Title: Caenorhabditis elegans COX assembly mitochondrial protein (CELE_F01F1.2)

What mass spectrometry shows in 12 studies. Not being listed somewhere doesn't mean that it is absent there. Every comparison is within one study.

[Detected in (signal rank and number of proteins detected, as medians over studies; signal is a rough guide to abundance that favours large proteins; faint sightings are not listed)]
• whole organism: no. 1600 of 4500 (3 studies, 1400 to 2300)
• whole body: no. 1900 of 5100 (4 studies, 1500 to 2700)
• young adult: no. 2000 of 5200 (2 studies, 1100 to 2900)
• gonad: no. 1700 of 2700 (1 study)
• whole animal: no. 2800 of 5500 (2 studies, 2500 to 3100)